WDR5B (WD repeat-containing protein 5B) in Homo sapiens

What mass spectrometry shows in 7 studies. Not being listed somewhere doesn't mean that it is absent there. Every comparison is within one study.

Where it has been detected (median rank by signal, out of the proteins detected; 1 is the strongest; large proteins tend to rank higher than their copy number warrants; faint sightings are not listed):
MIA PaCa-2 cells | rank 5200 of 8600 (1 study)
SW1463 cells | rank 5400 of 8600 (1 study)

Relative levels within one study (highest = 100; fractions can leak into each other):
T47D cells 100, MCF7 cells 79, HCC38 cells 67, HCC1419 cells 65, down to SUM149PT cells 46

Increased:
CB039 (24 h) vs DMSO, in human HCT-116 colon cancer cells: 1.6-fold (n=4)
large cell neuroendocrine carcinoma vs adenocarcinoma, in early-stage non-small cell lung cancer tumours: 1.6-fold (n=10)

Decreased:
Inflachromene (5 days) vs untreated, in proliferative early-passage human IMR90 lung fibroblasts: quantified only in untreated (n=3)
compound T (48 h) vs DMSO, in human LNCaP cells: 1.7-fold (n=3)
compound T (48 h) vs DMSO, in human PC3 cells: 1.9-fold (n=3)

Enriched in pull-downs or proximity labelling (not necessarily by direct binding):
His6-Max pull-down vs His6-GFP control pull-down, in His6-tagged bait pull-downs on m-IMAC columns from human MCF-7 cell lysate: 4.2-fold (n=3, technical repeats)